## Inter-alpha-trypsin inhibitor heavy chain H3-like (G3N9S1) in Gasterosteus aculeatus

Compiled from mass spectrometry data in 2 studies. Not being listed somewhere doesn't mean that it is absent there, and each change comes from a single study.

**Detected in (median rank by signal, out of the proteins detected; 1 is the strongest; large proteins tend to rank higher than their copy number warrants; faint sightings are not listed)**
body cavity fluid (Gasterosteus aculeatus with Schistocephalus solidus)	rank 23 of 180 (1 study)
body cavity fluid	rank 35 of 150 (1 study)
gill	rank 520 of 1200 (1 study)